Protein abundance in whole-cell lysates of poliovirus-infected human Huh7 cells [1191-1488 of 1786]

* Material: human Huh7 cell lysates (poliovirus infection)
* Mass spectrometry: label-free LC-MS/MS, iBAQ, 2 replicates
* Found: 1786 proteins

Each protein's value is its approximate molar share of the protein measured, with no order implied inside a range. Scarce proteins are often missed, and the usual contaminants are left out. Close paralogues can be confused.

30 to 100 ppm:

| Gene name | Description |
| --- | --- |
| ABHD3 | Phospholipase ABHD3 |
| AHCYL1 | S-adenosylhomocysteine hydrolase-like protein 1 |
| AP1B1 | AP-1 complex subunit beta-1 |
| ATL2 | Atlastin-2 |
| BZW1 | eIF5-mimic protein 2 |
| BZW2 | eIF5-mimic protein 1 |
| C3orf22/MRPL50 | Uncharacterized protein C3orf22 |
| CDH1 | Cadherin-1 |
| CNFN | Cornifelin |
| CRELD2 | Protein disulfide isomerase CRELD2 |
| CSTF2/CSTF2T | Cleavage stimulation factor subunit 2 |
| DDX18 | ATP-dependent RNA helicase DDX18 |
| ELOC | Elongin-C |
| EMC1 | ER membrane protein complex subunit 1 |
| FAHD1/MZT2A | Oxaloacetate tautomerase FAHD1, mitochondrial |
| FEN1 | Flap endonuclease 1 |
| FUBP3 | Far upstream element-binding protein 3 |
| GNA11/GNA14 | Guanine nucleotide-binding protein subunit alpha-11 |
| GNAI2 | Guanine nucleotide-binding protein G(i) subunit alpha-2 |
| GNB1L | Guanine nucleotide-binding protein subunit beta-like protein 1 |
| HDAC2 | Histone deacetylase 2 |
| ILVBL | 2-hydroxyacyl-CoA lyase 2 |
| LRRC47 | Leucine-rich repeat-containing protein 47 |
| MAPK14 | Mitogen-activated protein kinase 14 |
| MGME1 | Mitochondrial genome maintenance exonuclease 1 |
| NLE1 | Notchless protein homolog 1 |
| PAPSS2 | Bifunctional 3'-phosphoadenosine 5'-phosphosulfate synthase 2 |
| PEPD | Xaa-Pro dipeptidase |
| PGM1 | Phosphoglucomutase-1 |
| PRMT5 | Protein arginine N-methyltransferase 5 |
| QPRT | Nicotinate-nucleotide pyrophosphorylase [carboxylating] |
| RAB5A | Ras-related protein Rab-5A |
| RNPEP | Aminopeptidase B |
| RTRAF | RNA transcription, translation and transport factor protein |
| SEC31A | Protein transport protein Sec31A |
| SMN1 | Survival motor neuron protein |
| SRSF11 | Serine/arginine-rich splicing factor 11 |
| STRN3 | Striatin-3 |
| TAF15 | TATA-binding protein-associated factor 2N |
| VAPB | Vesicle-associated membrane protein-associated protein B/C |

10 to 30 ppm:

| Gene | Protein |
| --- | --- |
| ACIN1 | Apoptotic chromatin condensation inducer in the nucleus |
| ADAM9 | Disintegrin and metalloproteinase domain-containing protein 9 |
| ADSS2 | Adenylosuccinate synthetase isozyme 2 |
| AFG3L2 | Mitochondrial inner membrane m-AAA protease component AFG3L2 |
| AHR | Aryl hydrocarbon receptor |
| AKAP17A | A-kinase anchor protein 17A |
| ALDH9A1 | 4-trimethylaminobutyraldehyde dehydrogenase |
| AP1G1 | AP-1 complex subunit gamma-1 |
| AP2A1/AP2A2 | AP-2 complex subunit alpha-1 |
| ARHGAP5 | Rho GTPase-activating protein 5 |
| ARMT1 | Damage-control phosphatase ARMT1 |
| ARPC3 | Actin-related protein 2/3 complex subunit 3 |
| ARSL | Arylsulfatase L |
| ASGR2 | Asialoglycoprotein receptor 2 |
| ASIP | Agouti-signaling protein |
| ATP6V0D1 | V-type proton ATPase subunit d 1 |
| ATP6V1E1 | V-type proton ATPase subunit E 1 |
| ATXN10 | Ataxin-10 |
| AUP1 | Lipid droplet-regulating VLDL assembly factor AUP1 |
| BACC1 | BPTF-associated chromatin complex component 1 |
| BAG3 | BAG family molecular chaperone regulator 3 |
| BAG6 | Large proline-rich protein BAG6 |
| BAX | Apoptosis regulator BAX |
| BAZ1A | Bromodomain adjacent to zinc finger domain protein 1A |
| BCL2L1 | Bcl-2-like protein 1 |
| BCLAF1 | Bcl-2-associated transcription factor 1 |
| CA2 | Carbonic anhydrase 2 |
| CAMK2D | Calcium/calmodulin-dependent protein kinase type II subunit delta |
| CAPN1 | Calpain-1 catalytic subunit |
| CAT | Catalase |
| CCDC86 | Coiled-coil domain-containing protein 86 |
| CD2BP2 | CD2 antigen cytoplasmic tail-binding protein 2 |
| CEACAM1 | Cell adhesion molecule CEACAM1 |
| CLCN1 | Chloride channel protein 1 |
| CLIC4 | Chloride intracellular channel protein 4 |
| CLINT1 | Clathrin interactor 1 |
| CMAS | N-acylneuraminate cytidylyltransferase |
| COL5A2 | Collagen alpha-2(V) chain |
| COMT | Catechol O-methyltransferase |
| COPS2 | COP9 signalosome complex subunit 2 |
| COPS4 | COP9 signalosome complex subunit 4 |
| CPM | Carboxypeptidase M |
| CPVL | Probable serine carboxypeptidase CPVL |
| CRB1 | Protein crumbs homolog 1 |
| CRKL | Crk-like protein |
| CRTAP | Cartilage-associated protein |
| CTCF | Transcriptional repressor CTCF |
| CTNNBL1 | Beta-catenin-like protein 1 |
| DAP3/DAP | Small ribosomal subunit protein mS29 |
| DCXR | L-xylulose reductase |
| DDRGK1 | DDRGK domain-containing protein 1 |
| DDX23 | Probable ATP-dependent RNA helicase DDX23 |
| DDX46 | Probable ATP-dependent RNA helicase DDX46 |
| DDX52 | Probable ATP-dependent RNA helicase DDX52 |
| DHX36/PPA2 | ATP-dependent DNA/RNA helicase DHX36 |
| DLG1 | Disks large homolog 1 |
| DNAJC10 | DnaJ homolog subfamily C member 10 |
| DNAJC11 | DnaJ homolog subfamily C member 11 |
| DPYSL3 | Dihydropyrimidinase-related protein 3 |
| DUSP9 | Dual specificity protein phosphatase 9 |
| DYNC2I2/DNAJA3 | Cytoplasmic dynein 2 intermediate chain 2 |
| EDC4 | Enhancer of mRNA-decapping protein 4 |
| EEA1 | Early endosome antigen 1 |
| EHD1 | EH domain-containing protein 1 |
| EIF4E/EIF4E1B | Eukaryotic translation initiation factor 4E |
| EIF4G2 | Eukaryotic translation initiation factor 4 gamma 2 |
| EIF5B | Eukaryotic translation initiation factor 5B |
| ELMOD2 | ELMO domain-containing protein 2 |
| ELOB | Elongin-B |
| EMD | Emerin |
| EML4 | Echinoderm microtubule-associated protein-like 4 |
| ENPP1 | Ectonucleotide pyrophosphatase/phosphodiesterase family member 1 |
| EPB41L2 | Band 4.1-like protein 2 |
| ETF1 | Eukaryotic peptide chain release factor subunit 1 |
| FAH | Fumarylacetoacetase |
| FAM151A | Protein FAM151A |
| FKBP3 | Peptidyl-prolyl cis-trans isomerase FKBP3 |
| FTSJ3 | pre-rRNA 2'-O-ribose RNA methyltransferase FTSJ3 |
| FXR1 | RNA-binding protein FXR1 |
| FXR2 | RNA-binding protein FXR2 |
| GAR1 | H/ACA ribonucleoprotein complex subunit 1 |
| GBA1 | Lysosomal acid glucosylceramidase |
| GGCT | Gamma-glutamylcyclotransferase |
| GID8 | Glucose-induced degradation protein 8 homolog |
| GIGYF2 | GRB10-interacting GYF protein 2 |
| GLG1 | Golgi apparatus protein 1 |
| GMPS | GMP synthase [glutamine-hydrolyzing] |
| GNAI1 | Guanine nucleotide-binding protein G(i) subunit alpha-1 |
| GNL3 | Guanine nucleotide-binding protein-like 3 |
| GPS1 | COP9 signalosome complex subunit 1 |
| GSS | Glutathione synthetase |
| GTF3A | Transcription factor IIIA |
| GTPBP4 | GTP-binding protein 4 |
| GUSB/PFKM | Beta-glucuronidase |
| GYG1 | Glycogenin-1 |
| HAX1 | HCLS1-associated protein X-1 |
| HEXA | Beta-hexosaminidase subunit alpha |
| HIBCH/ADAM5 | 3-hydroxyisobutyryl-CoA hydrolase, mitochondrial |
| HIC2 | Hypermethylated in cancer 2 protein |
| HOXA4/TFAM | Homeobox protein Hox-A4 |
| HS2ST1 | Heparan sulfate 2-O-sulfotransferase 1 |
| HSPA2 | Heat shock-related 70 kDa protein 2 |
| HSPA4L | Heat shock 70 kDa protein 4L |
| IPO4 | Importin-4 |
| IQGAP1 | Ras GTPase-activating-like protein IQGAP1 |
| IRGQ | Immunity-related GTPase family Q protein |
| ISOC2 | Isochorismatase domain-containing protein 2 |
| ITGAM | Integrin alpha-M |
| KDM2A | Lysine-specific demethylase 2A |
| KIAA2013 | Uncharacterized protein KIAA2013 |
| KIF5B | Kinesin-1 heavy chain |
| KISS1 | Metastasis-suppressor KiSS-1 |
| KLHL22 | Kelch-like protein 22 |
| KLHL9/LARS1 | Kelch-like protein 9 |
| L1RE1 | LINE-1 retrotransposable element ORF1 protein |
| LAMTOR5 | Ragulator complex protein LAMTOR5 |
| LARP4 | La-related protein 4 |
| LDLR | Low-density lipoprotein receptor |
| LGMN | Legumain |
| LIMA1 | LIM domain and actin-binding protein 1 |
| LMF2 | Lipase maturation factor 2 |
| LMO7 | LIM domain only protein 7 |
| LONP2/BPHL | Lon protease homolog 2, peroxisomal |
| LPA/PDHA1 | Apolipoprotein(a) |
| LRRFIP1 | Leucine-rich repeat flightless-interacting protein 1 |
| LYAR | Cell growth-regulating nucleolar protein |
| MAGEB2 | Melanoma-associated antigen B2 |
| MAGOH/MAGOHB | Protein mago nashi homolog |
| MAGT1 | Dolichyl-diphosphooligosaccharide--protein glycosyltransferase subunit MAGT1 |
| MAK16 | Protein MAK16 homolog |
| MAP4 | Microtubule-associated protein 4 |
| MBD3 | Methyl-CpG-binding domain protein 3 |
| MCM5 | DNA replication licensing factor MCM5 |
| MRPS27/IP6K1 | Small ribosomal subunit protein mS27 |
| MRTO4 | mRNA turnover protein 4 homolog |
| MTDH | Protein LYRIC |
| MVD | Diphosphomevalonate decarboxylase |
| MVP | Major vault protein |
| MYBBP1A | Myb-binding protein 1A |
| NADK2/ERFE | NAD kinase 2, mitochondrial |
| NAMPT | Nicotinamide phosphoribosyltransferase |
| NCLN | BOS complex subunit NCLN |
| NDRG4 | Protein NDRG4 |
| NDUFA8 | NADH dehydrogenase [ubiquinone] 1 alpha subcomplex subunit 8 |
| NDUFS2/RTN2 | NADH dehydrogenase [ubiquinone] iron-sulfur protein 2, mitochondrial |
| NGDN | Neuroguidin |
| NIPAL2 | NIPA-like protein 2 |
| NIT2 | Omega-amidase NIT2 |
| NMNAT1 | Nicotinamide/nicotinic acid mononucleotide adenylyltransferase 1 |
| NMT1 | Glycylpeptide N-tetradecanoyltransferase 1 |
| NOL6 | Nucleolar protein 6 |
| NOLC1 | Nucleolar and coiled-body phosphoprotein 1 |
| NOP53 | Ribosome biogenesis protein NOP53 |
| NPEPPS | Puromycin-sensitive aminopeptidase |
| NPTX2 | Neuronal pentraxin-2 |
| NSF | Vesicle-fusing ATPase |
| NSUN2 | RNA cytosine C(5)-methyltransferase NSUN2 |
| NUP133 | Nuclear pore complex protein Nup133 |
| NUP50 | Nuclear pore complex protein Nup50 |
| NUP54 | Nucleoporin p54 |
| NUP88 | Nuclear pore complex protein Nup88 |
| OGDH/RHD | 2-oxoglutarate dehydrogenase complex component E1 |
| OSBP | Oxysterol-binding protein 1 |
| PABPC4 | Polyadenylate-binding protein 4 |
| PABPN1/BCL2L2 | Polyadenylate-binding protein 2 |
| PCBD1 | Pterin-4-alpha-carbinolamine dehydratase |
| PCM1 | Pericentriolar material 1 protein |
| PFDN5 | Prefoldin subunit 5 |
| PGM2 | Phosphopentomutase |
| PIGK | GPI-anchor transamidase |
| PIGU | GPI-anchor transamidase component PIGU |
| PKHD1 | Fibrocystin |
| PLBD2 | Putative phospholipase B-like 2 |
| PLPBP | Pyridoxal phosphate homeostasis protein |
| PLRG1 | Pleiotropic regulator 1 |
| PNN | Pinin |
| PNPLA8/SARS2 | Calcium-independent phospholipase A2-gamma |
| POLR1G | DNA-directed RNA polymerase I subunit RPA34 |
| PPIG | Peptidyl-prolyl cis-trans isomerase G |
| PPIL1 | Peptidyl-prolyl cis-trans isomerase-like 1 |
| PPP1CB | Serine/threonine-protein phosphatase PP1-beta catalytic subunit |
| PPP1R12A | Protein phosphatase 1 regulatory subunit 12A |
| PRCP | Lysosomal Pro-X carboxypeptidase |
| PRPF40A | Pre-mRNA-processing factor 40 homolog A |
| PRPF6 | Pre-mRNA-processing factor 6 |
| PRPF8 | Pre-mRNA-processing-splicing factor 8 |
| PSMD5 | 26S proteasome non-ATPase regulatory subunit 5 |
| PSMD6 | 26S proteasome non-ATPase regulatory subunit 6 |
| PSMD8 | 26S proteasome non-ATPase regulatory subunit 8 |
| PSME1 | Proteasome activator complex subunit 1 |
| PTBP3 | Polypyrimidine tract-binding protein 3 |
| PTPN1 | Tyrosine-protein phosphatase non-receptor type 1 |
| PXN | Paxillin |
| PYCR2 | Pyrroline-5-carboxylate reductase 2 |
| RAB35 | Ras-related protein Rab-35 |
| RAB8A | Ras-related protein Rab-8A |
| RAD21 | Double-strand-break repair protein rad21 homolog |
| RAD23A | UV excision repair protein RAD23 homolog A |
| RANBP2 | E3 SUMO-protein ligase RanBP2 |
| RANBP3 | Ran-binding protein 3 |
| RAP1A | Ras-related protein Rap-1A |
| RBM25 | RNA-binding protein 25 |
| RCC2 | Protein RCC2 |
| REEP5 | Receptor expression-enhancing protein 5 |
| REEP6/PGAM5 | Receptor expression-enhancing protein 6 |
| RRP1B | Ribosomal RNA processing protein 1 homolog B |
| RRP9 | U3 small nucleolar RNA-interacting protein 2 |
| RSF1 | Remodeling and spacing factor 1 |
| RSU1 | Ras suppressor protein 1 |
| SAE1 | SUMO-activating enzyme subunit 1 |
| SAR1A | Small COPII coat GTPase SAR1A |
| SCAMP1 | Secretory carrier-associated membrane protein 1 |
| SCARB2 | Lysosome membrane protein 2 |
| SCD | Stearoyl-CoA desaturase |
| SCRN1 | Secernin-1 |
| SEC23IP | SEC23-interacting protein |
| SEC24C | Protein transport protein Sec24C |
| SELENOF | Selenoprotein F |
| SERPINB1 | Leukocyte elastase inhibitor |
| SF3A2 | Splicing factor 3A subunit 2 |
| SH3GLB1 | Endophilin-B1 |
| SLC16A1 | Monocarboxylate transporter 1 |
| SLC25A24 | Mitochondrial adenyl nucleotide antiporter SLC25A24 |
| SLC25A4 | ADP/ATP translocase 1 |
| SLC38A2 | Sodium-coupled neutral amino acid symporter 2 |
| SLC39A7 | Zinc transporter SLC39A7 |
| SLC7A1 | High affinity cationic amino acid transporter 1 |
| SMARCE1 | SWI/SNF-related matrix-associated actin-dependent regulator of chromatin subfamily E member 1 |
| SPON1/MCCC2 | Spondin-1 |
| SREBF1/DLST | Sterol regulatory element-binding protein 1 |
| SRP68 | Signal recognition particle subunit SRP68 |
| SRPX | Sushi repeat-containing protein SRPX |
| SRRM2 | Serine/arginine repetitive matrix protein 2 |
| STAU1 | Double-stranded RNA-binding protein Staufen homolog 1 |
| STX3 | Syntaxin-3 |
| SUCLG2 | Succinate--CoA ligase [GDP-forming] subunit beta, mitochondrial |
| SULT1A1/SULT1A3/SULT1A4 | Sulfotransferase 1A1 |
| TACC1/TACC2 | Transforming acidic coiled-coil-containing protein 1 |
| TACC3 | Transforming acidic coiled-coil-containing protein 3 |
| TBL2 | Transducin beta-like protein 2 |
| THRAP3 | Thyroid hormone receptor-associated protein 3 |
| TIAM1 | Rho guanine nucleotide exchange factor TIAM1 |
| TIMM23/TIMM23B | Mitochondrial import inner membrane translocase subunit Tim23 |
| TJP2 | Tight junction protein 2 |
| TMEM120A/NAA15 | Transmembrane protein 120A |
| TMEM255A/PITRM1 | Transmembrane protein 255A |
| TMX1 | Thioredoxin-related transmembrane protein 1 |
| TOM1 | Target of Myb1 membrane trafficking protein |
| TRMT61A | tRNA (adenine(58)-N(1))-methyltransferase catalytic subunit TRMT61A |
| TSN | Translin |
| UBA2 | SUMO-activating enzyme subunit 2 |
| UBQLN4 | Ubiquilin-4 |
| UPF1 | Regulator of nonsense transcripts 1 |
| USO1 | General vesicular transport factor p115 |
| UTRN | Utrophin |
| VCAN | Versican core protein |
| WDR74 | WD repeat-containing protein 74 |
| WNT8B | Protein Wnt-8b |